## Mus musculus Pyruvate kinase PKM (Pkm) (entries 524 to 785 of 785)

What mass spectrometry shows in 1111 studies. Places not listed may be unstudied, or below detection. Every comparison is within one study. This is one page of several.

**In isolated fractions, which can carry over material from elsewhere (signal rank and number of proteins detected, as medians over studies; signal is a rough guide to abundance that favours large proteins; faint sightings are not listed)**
- early differentiated embryonic stem cells, chromatin  no. 120 of 4200 (1 study)
- prefrontal cortex, synaptic membranes  no. 100 of 3100 (1 study)
- neocortex, 80S ribosomes  no. 87 of 2200 (1 study)
- dental epithelium, cytoplasm  no. 53 of 790 (1 study)
- AML12 cells, extracellular vesicles  no. 29 of 240 (1 study)
- thymus, ribosomes  no. 29 of 230 (1 study)
- tail tendon, soluble fraction  no. 98 of 2600 (1 study)
- heart, decellularized extracellular matrix  no. 100 of 2600 (1 study)
- iKras PDAC cells, RNA-bound proteins (OOPS interface)  no. 92 of 2200 (1 study)
- induced regulatory T cells, cell surface  no. 97 of 2400 (1 study)
- triceps brachii muscle, myofibrillar fraction  no. 43 of 460 (1 study)
- C2C12 cells, extracellular vesicles  no. 47 of 540 (1 study)
- hippocampus, synaptic membranes  no. 110 of 2900 (1 study)
- lens, cytoskeleton  no. 29 of 200 (1 study)
- MC3T3-E1 osteoblasts, extracellular vesicles  no. 54 of 650 (1 study)
- spleen, integral membranes  no. 100 of 2200 (1 study)
- heart, membranes  no. 140 of 3800 (2 studies, 85 to 200)
- embryonic stem cells, chromatin  no. 140 of 3500 (5 studies, 97 to 490)
- lung, integral membranes  no. 110 of 2200 (1 study)
- cerebral cortex, synaptic fraction  no. 96 of 1700 (1 study)
- embryonic stem cells, cell surface  no. 77 of 1000 (1 study)
- pancreatic ductal adenocarcinoma cells, integrin adhesion complexes  no. 50 of 420 (1 study)
- brain, myelin  no. 62 of 640 (5 studies, 52 to 63)
- B16-F10 cells, protein aggregates  no. 91 of 1400 (1 study)
- GT1-7 cells, light organelle pellet  no. 150 of 3500 (1 study)
- K7M2 cells, extracellular vesicles  no. 68 of 700 (1 study)
- embryonic stem cells, nuclear extract  no. 150 of 3200 (2 studies, 43 to 260)
- embryonic stem cells, mitotic chromosomes  no. 150 of 3100 (1 study)
- hepatocytes, culture medium  no. 100 of 1400 (1 study)
- embryonic stem cells, acid-extracted histones  no. 76 of 720 (2 studies, 6 to 140)
- lung, insoluble fraction  no. 130 of 2000 (1 study)
- M1 myeloid leukemia cells, cell surface  no. 86 of 800 (1 study)
- cerebral cortex, synaptic membranes  no. 100 of 1100 (1 study)
- bone marrow-derived macrophages, phagosomes  no. 140 of 2100 (1 study)
- brown adipose tissue, mitochondria  no. 110 of 1100 (6 studies, 54 to 240)
- keratinocytes, culture medium  no. 59 of 330 (1 study)
- hepatic stellate cells, membranes  no. 210 of 3900 (1 study)
- neocortex, polysomes  no. 150 of 2000 (1 study)
- tail tendon, high salt/SDS extract  no. 110 of 1100 (1 study)
- COPI vesicles  no. 80 of 560 (1 study)
- placenta, extracellular vesicles  no. 120 of 1200 (1 study)
- liver, post-nuclear supernatant  no. 210 of 3800 (1 study)
- sciatic nerve, myelin  no. 110 of 1000 (1 study)
- J774 macrophages, light membranes  no. 200 of 3100 (1 study)
- cerebrospinal fluid, depleted of abundant proteins  no. 53 of 220 (1 study)
- reprogrammed hepatocytes, culture medium  no. 150 of 1700 (1 study)
- MC3T3-E1 cells, matrix vesicles  no. 150 of 1600 (1 study)
- brain, peptide fraction (molecular weight cut-off filtrate)  no. 93 of 630 (1 study)
- blood serum, depleted of abundant proteins  no. 110 of 780 (3 studies, 33 to 120)
- dermal fibroblasts, extracellular matrix  no. 64 of 250 (1 study)
- splenic dendritic cells, plasma membrane  no. 150 of 1400 (1 study)
- pancreas, extracellular matrix  no. 60 of 200 (1 study)
- bronchoalveolar lavage fluid, extracellular vesicles  no. 63 of 220 (1 study)
- kidney, nuclear extract  no. 370 of 7200 (1 study)
- Matrigel, extracellular matrix  no. 94 of 460 (1 study)
- C2C12 cells, nucleus  no. 340 of 5800 (1 study)
- bone marrow c-Kit+ cells, culture medium  no. 160 of 1000 (1 study)
- blood plasma, extracellular vesicles  no. 210 of 1500 (3 studies, 100 to 330)
- testis, 80S ribosomes  no. 200 of 1400 (1 study)
- brain, nucleus  no. 300 of 3100 (1 study)
- skeletal muscle, mitochondria  no. 180 of 1000 (1 study)
- heart, mitochondria  no. 240 of 1500 (6 studies, 210 to 400)
- brown adipocytes, mitochondria  no. 360 of 3200 (1 study)
- intestine, integral membranes  no. 280 of 1900 (1 study)
- kidney, extracted fraction  no. 330 of 2300 (1 study)
- heart, integral membranes  no. 230 of 1100 (1 study)
- brain microvessels, microvascular fragments  no. 690 of 9100 (1 study)
- liver, extracellular vesicles  no. 280 of 1400 (1 study)
- lung, extracellular vesicles  no. 430 of 2600 (1 study)
- liver, extracellular matrix  no. 450 of 2800 (1 study)
- pluripotent stem cells, chromatin  no. 650 of 5600 (1 study)
- dental epithelium, nucleus  no. 400 of 2000 (1 study)
- embryonic fibroblasts, chromatin gradient fraction 4  no. 400 of 1900 (1 study)
- bone marrow-derived dendritic cells, phagosomes  no. 440 of 2300 (1 study)
- embryonic stem cells, nucleus  no. 650 of 4200 (3 studies, 11 to 730)
- kidney, integral membranes  no. 420 of 1700 (1 study)
- liver, cytoplasm  no. 850 of 6600 (1 study)
- adipocytes, extracellular vesicles  no. 470 of 1800 (1 study)
- liver, membranes  no. 1000 of 3500 (1 study)
- liver, nuclear extract  no. 1500 of 6500 (1 study)

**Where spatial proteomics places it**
- cytosol  E14TG2a cells, RAW264.7 cells

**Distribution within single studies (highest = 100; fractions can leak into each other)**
- skeletal muscle 100, cerebellum 48, telencephalon 48, heart 39, down to liver 22
- brain 100, kidney 24, liver 12
- thymus 100, lung 88, spleen 87, kidney 15
- 4-cell embryo 100, late 2-cell embryo 88, morula 84, late 1-cell embryo 82, down to blastocyst 25
- cultured microglia 100, BV-2 cells 30, microglia 14
- brain 100, kidney 27, liver 13
- skeletal muscle 100, heart 18, brain 15, stomach 11, down to liver 1
- sciatic nerve 100, dorsal spinal cord 97, paw skin 71, dorsal root ganglion 41
- fractions of neural stem cells: cytosol 100, whole 55, nucleus 8
- fractions of 4T1 cells: 2800 g pellet 100, large extracellular vesicles 83, small extracellular vesicles 54, blebbisomes 50, down to motile vesicles 18

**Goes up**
- Lactobacillus reuteri lysate vs untreated, day 8 of differentiation [3T3-L1 adipocytes differentiated in culture]: 1.8× (n=4)
- obese vs lean mice, SEC-isolated AdEVs [adipocyte-derived extracellular vesicles from epididymal white adipose tissue of male C57BL/6J mice, isolated by size-exclusion chromatography]: 2.4× (n=4)
- day 15 vs day 13 [amniotic fluid of mouse fetuses]: 1.8× (n=3)
- activated vs naive [primary B cells from mouse lymph nodes]: 1.9× (n=3)
- TLR9 ligand added vs none, in wild-type B cells stimulated with anti-IgM and anti-CD40 [splenic CD23+ B cells from mice, purified and stimulated in vitro]: 1.8× (n=4)
- TLR9 ligand added vs none, in Rock1 knockout B cells stimulated with anti-IgM and anti-CD40 [splenic CD23+ B cells from mice, purified and stimulated in vitro]: 1.9× (n=4)
- anti-CD40 + IL-4 (40 h) vs naive [B cells purified from lymph nodes of adult C57BL/6 mice]: 2× (n=3)
- anti-IgM (40 h) vs naive [B cells purified from lymph nodes of adult C57BL/6 mice]: 2.4× (n=3)
- anti-IgM + anti-CD40 (40 h) vs naive [B cells purified from lymph nodes of adult C57BL/6 mice]: 3.6× (n=3)
- anti-IgM + anti-CD40 + IL-4 (40 h) vs naive [B cells purified from lymph nodes of adult C57BL/6 mice]: 3.6× (n=3)
- anti-IgM + IL-4 (40 h) vs naive [B cells purified from lymph nodes of adult C57BL/6 mice]: 3× (n=3)
- L-carnitine vs none, both under mTOR inhibitor for 5 days [single pre-implantation mouse embryos]: 1.6× (n=4)
- FOXO inhibitor vs none, both under mTOR inhibitor for 5 days [single pre-implantation mouse embryos]: 1.6× (n=4)
- Candida albicans infection vs naive, in wild-type mice [blood plasma of C57BL/6J wild-type mice]: 8.9× (n=6)
- Candida albicans infection vs naive, in TCRα-deficient mice [blood plasma of TCRα-deficient mice]: 3.5× (n=6)
- yeast infection (72 h) vs naive, in wild-type mice [blood plasma of 8-week-old C57BL/6J wild-type mice]: 9× (n=6)
- yeast infection (72 h) vs naive, in TCRα-knockout mice [blood plasma of 8-week-old TCRα-knockout mice]: 3.5× (n=6)
- malaria-associated ARDS at 7 days post-infection vs uninfected control [serum of adult male DBA/2 mice]: 4.3× (n=4)
- malaria-associated ARDS at 9 days post-infection vs uninfected control [serum of adult male DBA/2 mice]: 2.4× (n=4)
- malaria-associated ARDS at 7 days post-infection vs uninfected control [TCA/acetone-precipitated serum of adult male DBA/2 mice]: 7.7× (n=4)
- malaria-associated ARDS at 9 days post-infection vs uninfected control [TCA/acetone-precipitated serum of adult male DBA/2 mice]: 4.9× (n=4)
- Compound 27 Elovl1 inhibitor (7 days) vs vehicle [membrane fraction of bone marrow cells from INR leukemic mice co-cultured with bone marrow endothelial cells]: 1.6× (n=3)
- 4 weeks vs 1 week of age [brain of C57BL/6J mice]: 2.8× (n=9)
- LPS (48 h) vs unchallenged, wild type mice [bronchoalveolar lavage fluid of mice]: 2.1×
- LPS (48 h) vs unchallenged, mannose receptor knockout mice [bronchoalveolar lavage fluid of mice]: 2.4×
- A30P alpha-synuclein transgenic vs wild type, at 18 months of age [cerebrospinal fluid of mice]: 2× (n=6)
- 18 months vs 3 months of age, A30P transgenic [cerebrospinal fluid of mice]: 3.3× (n=6)
- DSS colitis day 80 vs healthy [decellularized extracellular matrix of colon from mice]: 2.1× (n=5)
- Citrobacter rodentium infection (14 days) vs uninfected, in epithelial Dhps-deleted mice [isolated colonic epithelial cells of mice]: 1.8× (n=3)
- epithelial Dhps deletion vs floxed control, both infected with Citrobacter rodentium [isolated colonic epithelial cells of mice]: 1.5× (n=3)
- catalytic-mutant LSD1 (A540E/K662A) rescue vs Lsd1 knockout [mouse CCE embryonic stem cells]: 1.3× (n=4)
- 8 weeks high-fat diet vs 8 weeks regular chow [epididymal visceral white adipose tissue of mice]: 2.7× (n=5)
- 4 weeks high-fat diet then 4 weeks chow vs 8 weeks regular chow [epididymal visceral white adipose tissue of mice]: 3.1× (n=5)
- medium from Atg7 knockout adipocytes vs medium from wild type adipocytes, both on high-fat diet [medium conditioned for 24 h by gonadal white adipose tissue adipocytes from high-fat-diet-fed mice]: 2.5× (n=4)
- Ssbp1 knockout vs control [ultrapure mitochondria isolated from hearts of 17-week-old mice]: 1.5× (n=5)
- heterozygous Chchd10 mutant knock-in vs wild type [heart tissue of mice]: 1.3× (n=4)
- day 4 neutrophils vs day 0 progenitors, control cells [neutrophils differentiated from mouse Hoxb8 cells for 4 days vs mouse Hoxb8 cell-derived progenitors, before differentiation]: 3.4× (n=3)
- Schistosoma mansoni infection (7 weeks) vs uninfected [paraffin-embedded ileum of female C57BL/6 mice]: 1.8× (n=3)
- unilateral ureteral obstruction vs sham operation [kidney of adult mice]: 1.8× (n=5)
- postnatal day 1 vs embryonic day 15.5, wild type [whole lenses of postnatal day 1 C57BL/6J mice vs whole lenses of embryonic day 15.5 C57BL/6J mice]: 1.4× (n=3)
- hepatocyte-specific HyD-LIR-Venus expression (Alb-Cre) vs HyD-LIR flox/flox control without Cre [livers of 5-week-old HyD-LIR flox/flox mice]: 3×
- Apc/Smad4 intestinal cancer cachexia vs wild-type littermates, females [liver of C57BL/6N-background mice]: 1.9× (n=2)
- Apc/Smad4 intestinal cancer cachexia vs wild-type littermates, males [liver of C57BL/6N-background mice]: 1.6× (n=2)
- SEKI melanoma xenograft cachexia vs tumour-free controls, females [liver of BALB/c nude mice]: 1.4× (n=2)
- SEKI melanoma xenograft cachexia vs tumour-free controls, males [liver of BALB/c nude mice]: 1.4× (n=2)
- CDAHFD vs regular chow [liver of mice]: 1.8× (n=6)
- CCl4 vs olive oil control [liver of male C57BL/6 mice]: 2.2× (n=3)
- MYC-driven hepatocellular carcinoma (MYC on) vs normal liver (MYC off) [liver of LAP-tTA/tetO-MYC mice]: 6.7× (n=9)
- NRF1 knockout vs control [liver of adult C57BL/6 mice]: 2.2× (n=12)
- hepatocyte Tsc1 knockout with RagA GTP vs wild type [livers of adult female mice after 24 h fasting]: 1.5× (n=4)
- advanced NASH (fibrotic) vs normal [liver of mice]: 2.6× (n=8)
- high-fat diet with ethanol in drinking water vs untreated [peptidisc membrane protein library from liver of mice]: 9.5× (n=3)
- high-fat diet vs regular chow diet, 3 months [liver of Ldlr-deficient mice]: 2.6× (n=6)
- high-fat diet vs regular chow diet, 6 months [liver of Ldlr-deficient mice]: 4.5× (n=6)
- hepatocyte-specific Atg7 knockout vs control [cytoplasmic fraction of livers from 3-month-old C57BL/6 mice]: 5.1×
- hepatocyte Atg7 knockout with p62 S351A vs control [cytoplasmic fraction of livers from 3-month-old C57BL/6 mice]: 3.1×
- fast food-mimicking diet vs low-fat diet, both at 22 °C for 16 weeks [liver of adult male mice]: 1.8× (n=6)
- fast food-mimicking diet vs low-fat diet, both at 22 °C for 24 weeks [liver of adult male mice]: 2.5× (n=6)
- 450 mOsm/l medium vs 350 mOsm/l control, both at 37 °C [quiescent primary lung fibroblasts from mice, grown to confluence in culture]: 1.3× (n=2)
- APP NL-G-F knock-in vs wild type, 6 months old [CD11b-positive microglia isolated from cerebrum of mice]: 1.5× (n=3)
- APP NL-G-F knock-in vs wild type, 12 months old [CD11b-positive microglia isolated from cerebrum of mice]: 1.9× (n=3)
- postnatal day 5 vs day 2 [oocytes isolated from mouse ovaries]: 1.5× (n=6)
- postnatal day 15 vs day 10 [oocytes isolated from mouse ovaries]: 1.9× (n=6)
- 24 h 2D culture of primary hepatocytes vs whole liver [primary hepatocytes isolated from liver of adult male C57BL/6NTac mice and 2D-cultured vs liver of adult male C57BL/6NTac mice]: 2.1× (n=8)
- doxycycline-induced ERG expression vs untreated [secreted proteins in conditioned medium of mouse prostate organoids carrying a doxycycline-inducible ERG vector]: 2.4× (n=4)
- Maea conditional knockout (Vav1-Cre) vs wild type [sorted blood reticulocytes of mice]: 2.8× (n=2)
- 14-week-old vs 4-week-old females [sciatic nerve of C57BL/6J mice]: 1.5× (n=3)
- 4 weeks vs 1 week of age [spleen of C57BL/6J mice]: 1.7× (n=10)
- cold (5 °C) vs thermoneutral (30 °C), 3 weeks [subcutaneous white adipose tissue of male C57BL/6J mice]: 2.2× (n=5)
- corneal abrasion (18 h) vs basal, in Pax6+/- mutant mice [tears of adult male mice]: 1.8× (n=5)

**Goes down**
- blastocyst vs full-grown oocyte [blastocysts from C57BL/6J female x PWK/PhJ male mice, cultured in vitro from 8-cell embryos vs full-grown oocytes of C57BL/6J female mice]: 6.3× (n=2)
- high-fat diet vs chow diet, both without exercise [blood plasma of male C57BL/6J mice]: 1.7× (n=11)
- Stab2 knockout vs wild type [blood plasma of mice]: 1.7× (n=5)
- PGN4.9 nanoadjuvant vs no nanoadjuvant, in IL-4-polarised macrophages [bone marrow-derived macrophages from C57BL/6 mice differentiated in culture with M-CSF]: 1.5× (n=3)
- Fa2h knockout vs wild type, at 13 months of age [myelin purified from brains of mice]: 1.5× (n=3)
- CD3/CD28 activation for 24 h vs non-stimulated, empty vector [primary CD4+ T cells from mice transduced with an empty vector]: 1.8× (n=4)
- CD3/CD28 activation for 48 h vs non-stimulated, empty vector [primary CD4+ T cells from mice transduced with an empty vector]: 2.3× (n=4)
- NAE1 knockout vs wild type [activated CD8+ T cells from mice]: 1.6× (n=4)
- neonatal vs normal-hearing adult [cochleae of male BALB/c mice vs cochleae of adult male BALB/c mice]: 1.8× (n=3)
- wild-type C. rodentium-attached cells (6 dpi) vs uninfected [EpCAM+ colonic epithelial cells sorted from distal colon of C57BL/6 mice]: 3.8× (n=3)
- CRM12 C. rodentium-attached cells (6 dpi) vs uninfected [EpCAM+ colonic epithelial cells sorted from distal colon of C57BL/6 mice]: 3.2× (n=3)
- C. rodentium-attached vs non-attached cells, CRM12 infection at 6 dpi [EpCAM+ colonic epithelial cells sorted from distal colon of C57BL/6 mice]: 1.3× (n=3)
- CYLD-deficient vs wild-type, day 3 of reprogramming [mouse embryonic fibroblasts and early iPSC colonies during reprogramming with Yamanaka factors]: 2× (n=3)
- CYLD-deficient vs wild-type, day 4 of reprogramming [mouse embryonic fibroblasts and early iPSC colonies during reprogramming with Yamanaka factors]: 3× (n=3)
- 2i + LIF medium vs serum + LIF medium [chromatin purified by SPACE from 46C mouse embryonic stem cells]: 2.4× (n=2)
- RAPIDASH eluate vs sucrose cushion pellet [ribosome-associated proteins enriched by RAPIDASH from mouse E14 embryonic stem cells vs ribosome-containing sucrose cushion pellet from mouse E14 embryonic stem cells]: 3× (n=3)
- COX10 knockout vs wild type [gastrocnemius muscle of adult male mice]: 2.3× (n=3)
- Barth syndrome model vs wild type, both given solvent [heart tissue of mice]: 2.1× (n=3)
- LPS (6 h) vs untreated [immortalized mouse macrophages (wild type)]: 1.5× (n=3)
- LPS (6 h) vs untreated, in MARCKS knockout cells [immortalized mouse macrophages with CRISPR MARCKS knockout]: 1.6× (n=3)
- wild-type Citrobacter rodentium infection vs uninfected [intestinal epithelial cells isolated from the colon of mice]: 1.6× (n=2)
- NPLC0393 vs no NPLC0393, both with CCl4 [liver of male C57BL/6 mice]: 1.4× (n=3)
- IMT vs vehicle, both on a high-fat diet [liver tissue of adult male C57BL/6N mice on a high-fat diet]: 1.7× (n=3)
- 4 weeks vs 1 week of age [liver of C57BL/6J mice]: 2.2× (n=10)
- p62 T352A knock-in vs p62 wild type, both with hepatocyte Atg7 knockout [cytoplasmic fraction of livers from 3-month-old C57BL/6 mice]: 3.3×
- lorlatinib vs DMSO [mouse lung tumor-derived cells expressing Eml4-Alk variant 3]: 1.7× (n=4)
- 4F mini-oocytes (day 21) vs in vivo fully grown oocytes [oocyte-like cells (mini-oocytes) induced in culture from mouse embryonic stem cells vs fully grown oocytes collected from ovaries of mice]: 1.6× (n=3)
- 8F mini-oocytes (day 21) vs in vivo fully grown oocytes [oocyte-like cells (mini-oocytes) induced in culture from mouse embryonic stem cells vs fully grown oocytes collected from ovaries of mice]: 1.8× (n=3)
- Ube2h conditional knockout vs wild type [sorted blood reticulocytes of mice]: 1.3× (n=3)
- rd10 retinal degeneration vs wild type, both dark-reared [retina of dark-reared C57BL/6J mice at about postnatal day 37]: 1.6× (n=4)
- rd10 retinal degeneration vs wild type [retinas of young adult C57BL/6J mice raised in the dark until P28 then in cyclic light]: 1.8× (n=6)
- high-fat diet in low responders vs control diet [subcutaneous white adipose tissue of adult male C57BL/6 mice]: 1.5× (n=5)
- smooth muscle-specific LRP1 knockout vs wild type [superior mesenteric artery of 14-week-old mice]: 1.8× (n=4)

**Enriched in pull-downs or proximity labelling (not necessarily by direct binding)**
- CD6-Strep-tag pull-down vs untagged wild-type control, both treated 300 s with pervanadate [Strep-Tactin pull-downs from long-term expanded primary CD4+ T cells of C57BL/6 mice]: 5.4× (n=9)
- TBK1 pull-down vs GFP alone [affinity pull-downs from cultured mouse cells]: 2.2× (n=8)
- TUBA4A pull-down vs GFP alone [affinity pull-downs from cultured mouse cells]: 2.4× (n=8)
- anti-GR pull-down vs IgG pull-down, in wild-type cells [anti-GR ChIP pull-downs from mouse embryonic fibroblasts]: 2.1× (n=3)
- EU-labelled vs no-EU control, 0 h of NANOG degradation [EU-RNA click-chemistry pull-downs from mouse embryonic stem cells]: 2.9× (n=3)
- EU-labelled vs no-EU control, 2 h of NANOG degradation [EU-RNA click-chemistry pull-downs from mouse embryonic stem cells]: 4.4× (n=3)
- HDAC6 pull-down in wild-type vs HDAC6 knockout cells, both treated with cytochalasin D [anti-HDAC6 pull-downs from mouse fibroblast cells]: 3.6× (n=3)
- EGFP-Fis1 pull-down vs EGFP-OMP25 pull-down [anti-GFP pull-downs from mouse fibroblasts expressing EGFP-tagged bait]: 4.8× (n=3)
- gamma1-COP-ultraID pull-down vs Ago2-ultraID pull-down, mock-treated [streptavidin pull-downs from mouse P19 cells expressing gamma1-COP-ultraID vs streptavidin pull-downs from mouse P19 cells expressing ultraID-Ago2]: 2.2× (n=3)
- gamma2-COP-ultraID pull-down vs Ago2-ultraID pull-down, mock-treated [streptavidin pull-downs from mouse P19 cells expressing gamma2-COP-ultraID vs streptavidin pull-downs from mouse P19 cells expressing ultraID-Ago2]: 3.6× (n=3)
- poly(A:U) vs poly(U) [nucleic acid affinity pull-downs from lysates of mouse RAW 264.7 macrophages]: 3.9× (n=4)
- double-stranded ISD vs single-stranded ISD DNA [nucleic acid affinity pull-downs from lysates of mouse RAW 264.7 macrophages]: 680× (n=4)
- anti-DDX41 pull-down from wild-type vs IgG control pull-down [anti-DDX41 or IgG immunoprecipitates from mouse retina]: 2.2× (n=4)
- B2 SINE 5' fragment RNA pull-down vs biotin-only pull-down [sciatic nerve axoplasm of mice, pulled down with biotinylated RNA]: 3× (n=3)
- B2 SINE 3' fragment RNA pull-down vs biotin-only pull-down [sciatic nerve axoplasm of mice, pulled down with biotinylated RNA]: 2.6× (n=3)

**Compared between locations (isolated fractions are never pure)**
- MoVes vs small EVs [extracellular vesicles from mouse 4T1 breast cancer cells]: 2.7× lower (n=3)
- MoVes vs large EVs [extracellular vesicles from mouse 4T1 breast cancer cells]: 5.4× lower (n=3)
- abscess interface vs cortex, 10 days post infection [Mus musculus]: 7.7× higher (n=2)
- MDVs vs parental mitochondria, PINK1 wild-type [Mus musculus brain]: 9.6× lower (n=3)
- MDVs vs parental mitochondria, PINK1 knockout [Mus musculus brain]: 9.1× lower (n=3)
- pericentric heterochromatin vs whole nuclei, brain [Mus musculus brain]: 51× lower (n=3)
- brain capillary fraction vs whole brain lysate [Mus musculus]: 5× lower (n=4)
- isolated brain endothelial cells vs full brain tissue [Mus musculus]: 2.1× lower (n=4)
- cerebellum vs hippocampus, males [Mus musculus synaptic membranes]: 1.5× higher (n=4)
- tuft cells vs secretory progenitors and deep crypt secretory cells [Mus musculus]: 2× higher (n=3)
- GFP-positive interneurons vs GFP-negative cells, both sham [Mus musculus]: 2.1× lower (n=6)
- dorsal spinal cord vs dorsal root ganglia [Mus musculus]: 2.2× higher (n=6)
- heart vs skeletal muscle [Mus musculus]: 2.6× lower (n=4)
- crypt region (Paneth cell-enriched) vs smooth muscle [laser-capture microdissected regions of mouse small intestine]: 2.2× lower (n=3)
- kidney vs liver [Mus musculus ribosomes]: 2.4× higher (n=4)
- kidney vs brain [Mus musculus]: 4.1× lower (n=2)
- kidney vs brain [Mus musculus]: 3.7× lower (n=2)
- kidney vs liver, ZT4 [Mus musculus nuclear extract]: 5.8× higher (n=3)
- kidney vs liver, ZT7 [Mus musculus nuclear extract]: 6.2× higher (n=3)
- kidney vs liver, ZT10 [Mus musculus nuclear extract]: 6.5× higher (n=3)
- abscess vs cortex, 4 days post infection [Mus musculus]: 5× higher (n=3)
- abscess vs cortex, 10 days post infection [Mus musculus]: 6.7× higher (n=2)
- Lgr5-high cells vs Lgr5-low cells [Mus musculus]: 1.7× lower (n=12)
- liver vs brain [Mus musculus]: 8.3× lower (n=2)
- liver vs brain [Mus musculus]: 7.9× lower (n=2)
- lung vs kidney [Mus musculus]: 5.1× higher (n=3)
- lung vs liver [Mus musculus membranes]: 9× higher (n=3)
- lung vs liver, ZT7 [Mus musculus nuclear extract]: 17× higher (n=3)
- lung vs liver, ZT10 [Mus musculus nuclear extract]: 6.1× higher (n=3)
- nucleus vs whole cell input [mouse neural stem cells]: 6.8× lower (n=4)
- nucleus vs cytosol [mouse neural stem cells]: 12× lower (n=4)
- preCFU-E vs preMegE, both wild type [Mus musculus]: 3.2× lower (n=3)
- outer nuclear layer vs photoreceptor segments, in control mice [Mus musculus]: 1.7× lower (n=6)
- right atrium vs right ventricle [heart tissue of mice]: 1.6× lower (n=3)
- type IIb vs type I fibers [myosin-heavy-chain-immunolabeled, laser-microdissected skeletal muscle fibers from soleus and tibialis anterior of wild-type mice]: 2.5× higher (n=15)
- type IIx vs type I fibers [myosin-heavy-chain-immunolabeled, laser-microdissected skeletal muscle fibers from soleus and tibialis anterior of wild-type mice]: 1.7× higher (n=13)
- type IIx vs type IIb fibers [myosin-heavy-chain-immunolabeled, laser-microdissected skeletal muscle fibers from soleus and tibialis anterior of wild-type mice]: 1.6× lower (n=13)
- epithelial cell-enriched fraction vs whole jejunum tissue [Mus musculus]: 1.9× lower (n=9)
- exosomes vs parental cell lysate [Mus musculus T-cell blasts]: 1.6× lower (n=3)

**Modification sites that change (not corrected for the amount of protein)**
- C474 S-nitrosylation (P52480): Adh5 knockout vs wild type, both PBS-treated [lung of adult C57BL/6J mice]: 1.3× higher (n=3)
- K206 ubiquitylation (GlyGly on lysine) (P52480): MuRF1 overexpression vs empty vector control [tibialis anterior muscle of adult C57BL/6 mice electroporated with plasmid]: 1.7× lower (n=4)
- K89 lactylation (P52480): controlled cortical impact vs sham [cortex of mice]: 2.5× higher (n=5)
- S100 phosphorylation (P52480): dexamethasone vs untreated, both insulin-stimulated [mouse 3T3-L1 adipocytes differentiated in culture]: 1.7× lower (n=4)
- S100 phosphorylation (P52480): 450 mOsm/l medium vs 350 mOsm/l control, both at 37 °C [quiescent primary lung fibroblasts from mice, grown to confluence in culture]: 1.5× higher (n=2)
- S100 phosphorylation (P52480): 32 °C vs 37 °C, both in 350 mOsm/l medium [quiescent primary lung fibroblasts from mice, grown to confluence in culture]: 1.6× lower (n=2)
- S127 phosphorylation (P52480): TNF vs untreated, both unstimulated [mouse 3T3-L1 adipocytes differentiated in culture]: 3.2× lower (n=4)
- S127 phosphorylation (P52480): Ybx1 shRNA knockdown vs non-targeting shRNA [mouse Ba/F3 pro-B cells expressing JAK2 V617F]: 1.7× lower (n=4)
- S519 phosphorylation (P52480): 32 °C vs 37 °C, both in 350 mOsm/l medium [quiescent primary lung fibroblasts from mice, grown to confluence in culture]: 1.5× lower (n=2)
- Y148 phosphorylation (P52480): TNF vs untreated, both insulin-stimulated [mouse 3T3-L1 adipocytes differentiated in culture]: 3.5× lower (n=4)
- Y175 phosphorylation (P52480): Fgfr2 lacking exon 18 fused to Bicc1 vs full-length Fgfr2 fused to Bicc1 [mouse NMuMG mammary epithelial cells stably expressing the indicated construct]: 2.9× higher (n=3)
- Y370 phosphorylation (P52480): Fgfr2 lacking exon 18 fused to Bicc1 vs full-length Fgfr2 fused to Bicc1 [mouse NMuMG mammary epithelial cells stably expressing the indicated construct]: 2.1× higher (n=3)
- Y390 phosphorylation (P52480): Fgfr2 lacking exon 18 fused to Bicc1 vs full-length Fgfr2 fused to Bicc1 [mouse NMuMG mammary epithelial cells stably expressing the indicated construct]: 3.4× higher (n=3)
- Y83 phosphorylation (P52480): Fgfr2 lacking exon 18 fused to Bicc1 vs full-length Fgfr2 fused to Bicc1 [mouse NMuMG mammary epithelial cells stably expressing the indicated construct]: 2.5× higher (n=3)